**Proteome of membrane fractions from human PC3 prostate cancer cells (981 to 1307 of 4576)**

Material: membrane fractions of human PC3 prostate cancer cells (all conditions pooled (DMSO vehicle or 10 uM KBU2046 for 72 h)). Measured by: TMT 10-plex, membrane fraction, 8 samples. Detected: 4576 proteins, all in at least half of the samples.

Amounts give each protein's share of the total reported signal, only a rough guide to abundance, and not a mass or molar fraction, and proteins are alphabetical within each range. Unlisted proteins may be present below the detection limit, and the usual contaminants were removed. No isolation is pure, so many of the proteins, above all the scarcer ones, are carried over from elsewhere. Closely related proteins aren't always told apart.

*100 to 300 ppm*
Gene	Accession	Annotated in
AAAS	Q9NRG9	nucleus and nuclear pore complex
AARS2	Q5JTZ9	mitochondrion
ABCF1	Q8NE71	cytoplasm and nucleus
ABHD11	Q8NFV4	mitochondrion
ABHD12	Q8N2K0	endoplasmic reticulum
ACADSB	P45954	mitochondrion
ACP6	Q9NPH0	mitochondrion
ACSF3	Q4G176	mitochondrion
ADAR	P55265	cytoplasm and nucleus
AFDN	P55196	cell junction and adherens junction
AGK	Q53H12	mitochondrion
AIDA	Q96BJ3	
AIMP1	Q12904	nucleus and cytoplasm
AKAP1	Q92667	mitochondrion
AKAP9	Q99996	Golgi and cytoplasm
ALG1	Q9BT22	endoplasmic reticulum
ANKLE2	Q86XL3	endoplasmic reticulum
ANO1	Q5XXA6	apical cell membrane and presynapse
ARFGAP3	Q9NP61	cytoplasm and Golgi
ARMC1	Q9NVT9	cytoplasm and mitochondrion
ASAH1	Q13510	lysosome and secreted
ATAD1	Q8NBU5	mitochondrion and peroxisome
ATP6AP1	Q15904	endoplasmic reticulum and cytoplasmic vesicle
ATP6AP2	O75787	endoplasmic reticulum and lysosome
AXL	P30530	cell membrane
BCS1L	Q9Y276	mitochondrion
BPNT2	Q9NX62	Golgi
BRIX1	Q8TDN6	nucleus and nucleolus
C2CD2	Q9Y426	membrane
CAB39	Q9Y376	cytoplasm
CC2D1A	Q6P1N0	cytoplasm and nucleus
CCDC90B	Q9GZT6	mitochondrion
CDCP1	Q9H5V8	cell membrane and secreted
CDK11B	P21127	cytoplasm and nucleus
CENPF	P49454	cytoplasm and perinuclear region
CHCHD3	Q9NX63	mitochondrion and cytoplasm
CIRBP	Q14011	nucleus and nucleoplasm
CISD1	Q9NZ45	mitochondrion
CLIC4	Q9Y696	cytoplasm and cytoskeleton
CLPTM1L	Q96KA5	endoplasmic reticulum
CMPK1	P30085	nucleus and cytoplasm
COPE	O14579	cytoplasm and Golgi
COPS4	Q9BT78	cytoplasm and nucleus
COX5B	P10606	mitochondrion
COX6B1	P14854	mitochondrion
CPSF1	Q10570	nucleus and nucleoplasm
CRTAP	O75718	secreted and extracellular space
CRYZ	Q08257	cytoplasm
CSNK1A1	P48729	cytoplasm and cytoskeleton
CTSC	P53634	lysosome
CUL3	Q13618	nucleus and Golgi
CUL4B	Q13620	cytoplasm and nucleus
CYFIP1	Q7L576	cytoplasm and perinuclear region
DAG1	Q14118	secreted and extracellular space
DCAF1	Q9Y4B6	cytoplasm and nucleus
DCTN2	Q13561	cytoplasm and cytoskeleton
DDX28	Q9NUL7	nucleus and mitochondrion
DERL1	Q9BUN8	endoplasmic reticulum
DHRS1	Q96LJ7	endoplasmic reticulum
DHRS4	Q9BTZ2	peroxisome and nucleus
DHX29	Q7Z478	cytoplasm
DHX36	Q9H2U1	nucleus and cytoplasm
DIABLO	Q9NR28	mitochondrion and cytoplasm
DIAPH1	O60610	cell membrane and cell projection
DIS3	Q9Y2L1	cytoplasm and nucleus
DLG1	Q12959	cell membrane and basolateral cell membrane
DNAJA1	P31689	membrane and cytoplasm
DNAJC11	Q9NVH1	mitochondrion
DNAJC9	Q8WXX5	nucleus and cytoplasm
DPM1	O60762	endoplasmic reticulum
DSG2	Q14126	cell membrane and cell junction
DYNC2H1	Q8NCM8	cytoplasm and cytoskeleton
DYSF	O75923	cell membrane and sarcolemma
EDC4	Q6P2E9	cytoplasm and p-body
EDEM3	Q9BZQ6	endoplasmic reticulum
EIF2AK2	P19525	cytoplasm and nucleus
EIF3E	P60228	cytoplasm and nucleus
EIF5A	P63241	cytoplasm and nucleus
ELAC2	Q9BQ52	mitochondrion and nucleus
EMC2	Q15006	endoplasmic reticulum
EMC8	O43402	endoplasmic reticulum
EPCAM	P16422	lateral cell membrane and cell junction
ERAL1	O75616	mitochondrion
ERMP1	Q7Z2K6	endoplasmic reticulum
ETHE1	O95571	cytoplasm and nucleus
EXOC2	Q96KP1	midbody and midbody ring
EXOC7	Q9UPT5	cytoplasm and cytosol
EXOC8	Q8IYI6	cytoplasm and perinuclear region
FAHD1	Q6P587	mitochondrion and cytoplasm
FAM120A	Q9NZB2	cytoplasm and cell membrane
FAM98B	Q52LJ0	nucleus and cytoplasm
FARS2	O95363	mitochondrion
FARSA	Q9Y285	cytoplasm
FEN1	P39748	nucleus and nucleolus
FKBP3	Q00688	nucleus
FKBP8	Q14318	mitochondrion
FNDC3A	Q9Y2H6	Golgi
FNDC3B	Q53EP0	membrane
FOXRED1	Q96CU9	mitochondrion
FST	P19883	secreted and nucleus
FUBP1	Q96AE4	nucleus
FUBP3	Q96I24	nucleus
GAA	P10253	lysosome
GALNT6	Q8NCL4	Golgi
GDI2	P50395	cytoplasm and membrane
GFM2	Q969S9	mitochondrion
GGCX	P38435	endoplasmic reticulum
GGH	Q92820	secreted and extracellular space
GK	P32189	mitochondrion and nucleus
GLG1	Q92896	Golgi and cytoplasm
GMFB	P60983	
GNA13	Q14344	cell membrane and melanosome
GOLIM4	O00461	Golgi and endosome membrane
GOLM2	Q6P4E1	membrane
GOLPH3	Q9H4A6	Golgi and mitochondrion
GPX8	Q8TED1	membrane
GRAMD1B	Q3KR37	endoplasmic reticulum and cell membrane
GSK3B	P49841	cytoplasm and nucleus
GSPT1	P15170	
HADH	Q16836	mitochondrion
HARS1	P12081	cytoplasm
HCCS	P53701	mitochondrion and membrane
HMGA1	P17096	nucleus and chromosome
HNRNPL	P14866	nucleus and nucleoplasm
HPCAL1	P37235	membrane
HSD17B7	P56937	endoplasmic reticulum
IGF2BP2	Q9Y6M1	nucleus and cytoplasm
ILVBL	A1L0T0	endoplasmic reticulum
IMPDH1	P20839	cytoplasm and nucleus
INTS1	Q8N201	nucleus
INTS14	Q96SY0	nucleus
IPO4	Q8TEX9	cytoplasm and nucleus
IPO7	O95373	cytoplasm and nucleus
IQGAP3	Q86VI3	
ISCU	Q9H1K1	mitochondrion and cytoplasm
ISOC2	Q96AB3	cytoplasm and nucleus
ITCH	Q96J02	cell membrane and cytoplasm
KIF14	Q15058	nucleus and cytoplasm
L2HGDH	Q9H9P8	mitochondrion
LACTB	P83111	mitochondrion
LAMA5	O15230	secreted and extracellular space
LAMP1	P11279	lysosome and endosome membrane
LONP2	Q86WA8	peroxisome
LPCAT1	Q8NF37	endoplasmic reticulum and Golgi
LRRC47	Q8N1G4	
LRRC8C	Q8TDW0	cell membrane and endoplasmic reticulum
LSM4	Q9Y4Z0	nucleus
LTBP1	Q14766	secreted and extracellular space
MAOA	P21397	mitochondrion
MECR	Q9BV79	mitochondrion and cytoplasm
MGME1	Q9BQP7	mitochondrion
MGST1	P10620	endoplasmic reticulum and mitochondrion
MIX23	Q4VC31	
MPRIP	Q6WCQ1	cytoplasm and cytoskeleton
MRPL12	P52815	mitochondrion
MRPL38	Q96DV4	mitochondrion
MRPL47	Q9HD33	mitochondrion
MRPL58	Q14197	mitochondrion
MRPS16	Q9Y3D3	mitochondrion
MRPS18B	Q9Y676	mitochondrion
MRPS31	Q92665	mitochondrion
MRPS34	P82930	mitochondrion
MRPS7	Q9Y2R9	mitochondrion
MRTO4	Q9UKD2	nucleus and nucleolus
MTERF3	Q96E29	mitochondrion
MTPAP	Q9NVV4	cytoplasm and mitochondrion
NAA15	Q9BXJ9	cytoplasm and nucleus
NAP1L1	P55209	nucleus and melanosome
NARS2	Q96I59	mitochondrion
NDC1	Q9BTX1	nucleus and nuclear pore complex
NDUFA9	Q16795	mitochondrion
NDUFAF4	Q9P032	mitochondrion and membrane
NDUFB5	O43674	mitochondrion
NEMF	O60524	cytoplasm and cytosol
NFU1	Q9UMS0	mitochondrion and cytoplasm
NMT1	P30419	cytoplasm and cytosol
NOA1	Q8NC60	mitochondrion
NONO	Q15233	nucleus and nucleolus
NOP9	Q86U38	
NPC2	P61916	secreted and endoplasmic reticulum
NUP35	Q8NFH5	nucleus and nuclear pore complex
NUP88	Q99567	nucleus and nuclear pore complex
NVL	O15381	nucleus and nucleoplasm
OAS3	Q9Y6K5	cytoplasm and nucleus
OGT	O15294	nucleus and cytoplasm
ORC4	O43929	nucleus
OSBPL11	Q9BXB4	late endosome membrane and Golgi
OSBPL8	Q9BZF1	endoplasmic reticulum and nucleus
PABPN1	Q86U42	nucleus and cytoplasm
PACSIN3	Q9UKS6	cytoplasm and cell membrane
PAK2	Q13177	cytoplasm and nucleus
PAM	P19021	cytoplasmic vesicle and secretory vesicle membrane
PARP14	Q460N5	nucleus and cytoplasm
PC	P11498	mitochondrion
PCCA	P05165	mitochondrion
PCCB	P05166	mitochondrion
PCK2	Q16822	mitochondrion
PDIA5	Q14554	endoplasmic reticulum
PDK3	Q15120	mitochondrion
PDLIM1	O00151	cytoplasm and cytoskeleton
PDS5A	Q29RF7	nucleus
PECR	Q9BY49	peroxisome
PEX14	O75381	peroxisome
PGRMC1	O00264	microsome membrane and smooth endoplasmic reticulum membrane
PIGT	Q969N2	endoplasmic reticulum
PIK3C2A	O00443	cell membrane and cytoplasmic vesicle
PLCB4	Q15147	cell membrane
PLEK2	Q9NYT0	cell projection and lamellipodium membrane
PLRG1	O43660	nucleus
PNN	Q9H307	nucleus and cell junction
POGLUT2	Q6UW63	endoplasmic reticulum
POLDIP2	Q9Y2S7	mitochondrion and nucleus
POLR1B	Q9H9Y6	nucleus and nucleolus
POLR1E	Q9GZS1	nucleus and nucleolus
PPFIBP1	Q86W92	cytoplasm and cell cortex
PPP2CA	P67775	cytoplasm and nucleus
PPP3CB	P16298	cytoplasm
PRKCD	Q05655	cytoplasm and perinuclear region
PRPF19	Q9UMS4	nucleus and nucleoplasm
PRPF4	O43172	nucleus
PRRC1	Q96M27	Golgi and cytoplasm
PRRC2A	P48634	cytoplasm and nucleus
PSAP	P07602	lysosome and secreted
PSMD12	O00232	
PSMD3	O43242	
PTGR3	Q8N4Q0	peroxisome
PTK7	Q13308	membrane and cell junction
PUM1	Q14671	cytoplasm and p-body
RAB13	P51153	cell membrane and cytoplasmic vesicle membrane
RAB22A	Q9UL26	endosome membrane and cell membrane
RAB32	Q13637	mitochondrion and cytoplasmic vesicle
RAB8A	P61006	cell membrane and Golgi
RALY	Q9UKM9	nucleus
RAN	P62826	nucleus and cytoplasm
RARS1	P54136	cytoplasm and cytosol
RBBP4	Q09028	nucleus and chromosome
RBM5	P52756	nucleus
RCC2	Q9P258	nucleus and nucleolus
REEP5	Q00765	endoplasmic reticulum and sarcoplasmic reticulum membrane
REPS1	Q96D71	membrane and clathrin-coated pit
RHEB	Q15382	endomembrane system and lysosome
RINT1	Q6NUQ1	cytoplasm and endoplasmic reticulum
RPL10	P27635	cytoplasm
RPL15	P61313	cytoplasm
RPL19	P84098	cytoplasm
RPL31	P62899	cytoplasm
RPL35A	P18077	cytoplasm
RPL38	P63173	cytoplasm
RPL9	P32969	cytoplasm
RPS13	P62277	cytoplasm and nucleus
RPS16	P62249	cytoplasm and nucleus
RPS8	P62241	cytoplasm and membrane
RRP12	Q5JTH9	nucleus and nucleolus
RSL1D1	O76021	nucleus and nucleolus
RUFY1	Q96T51	early endosome membrane
RUVBL1	Q9Y265	nucleus and nucleoplasm
S100A11	P31949	cytoplasm and nucleus
S100A13	Q99584	cytoplasm and secreted
SARNP	P82979	nucleus
SARS1	P49591	cytoplasm and nucleus
SCARB2	Q14108	lysosome
SCPEP1	Q9HB40	secreted
SEC24B	O95487	cytoplasmic vesicle and copii-coated vesicle membrane
SEH1L	Q96EE3	chromosome and centromere
SEPTIN2	Q15019	cytoplasm and cytoskeleton
SEPTIN7	Q16181	cytoplasm and chromosome
SERPINE1	P05121	secreted
SIN3A	Q96ST3	nucleus and nucleolus
SKIC3	Q6PGP7	cytoplasm and nucleus
SLC25A12	O75746	mitochondrion
SLC25A20	O43772	mitochondrion
SLC25A6	P12236	mitochondrion and membrane
SLC35B2	Q8TB61	Golgi
SLC4A2	P04920	apical cell membrane and basolateral cell membrane
SLC4A7	Q9Y6M7	basolateral cell membrane and apical cell membrane
SMC3	Q9UQE7	nucleus and chromosome
SMPD4	Q9NXE4	endoplasmic reticulum and Golgi
SMU1	Q2TAY7	cytoplasm and nucleus
SNAP23	O00161	cell membrane and synapse
SNRPB	P14678	cytoplasm and cytosol
SNRPD2	P62316	cytoplasm and cytosol
SNTB2	Q13425	membrane and cytoplasmic vesicle
SOD2	P04179	mitochondrion
SPATA20	Q8TB22	secreted
SPCS2	Q15005	endoplasmic reticulum
SPTLC1	O15269	endoplasmic reticulum
SPTLC3	Q9NUV7	endoplasmic reticulum
SRC	P12931	cell membrane and mitochondrion
SRSF5	Q13243	nucleus
STRN	O43815	cytoplasm and membrane
STX7	O15400	early endosome membrane
STXBP3	O00186	cytoplasm and cytosol
SUCO	Q9UBS9	rough endoplasmic reticulum membrane
SYNJ2BP	P57105	mitochondrion
TARS1	P26639	cytoplasm
TBL2	Q9Y4P3	
TDRKH	Q9Y2W6	cytoplasm and mitochondrion
THOC1	Q96FV9	nucleus and nucleoplasm
TIMM13	Q9Y5L4	mitochondrion
TIMM8A	O60220	mitochondrion
TIMM9	Q9Y5J7	mitochondrion
TLN2	Q9Y4G6	cytoplasm and cell junction
TMED10	P49755	endoplasmic reticulum and Golgi
TMEM131	Q92545	membrane
TMSB4X	P62328	cytoplasm and cytoskeleton
TOMM20	Q15388	mitochondrion
TOMM40	O96008	mitochondrion
TOR1A	O14656	endoplasmic reticulum and nucleus
TOR1AIP2	Q8NFQ8	endoplasmic reticulum and nucleus
TRNT1	Q96Q11	mitochondrion and cytoplasm
TXNRD2	Q9NNW7	mitochondrion
UBQLN4	Q9NRR5	nucleus and cytoplasm
UQCC1	Q9NVA1	mitochondrion and cytoplasmic vesicle
USP10	Q14694	cytoplasm and nucleus
UTP14A	Q9BVJ6	nucleus and nucleolus
VARS1	P26640	
VAT1	Q99536	cytoplasm and mitochondrion
VDAC3	Q9Y277	mitochondrion and membrane
WARS2	Q9UGM6	mitochondrion
WDR43	Q15061	nucleus and nucleolus
WDR75	Q8IWA0	nucleus and nucleolus
XRN2	Q9H0D6	nucleus and nucleolus
YARS2	Q9Y2Z4	mitochondrion
YBX1	P67809	cytoplasm and nucleus
YWHAQ	P27348	cytoplasm
ZC3H15	Q8WU90	cytoplasm and nucleus
ZFR	Q96KR1	nucleus and cytoplasm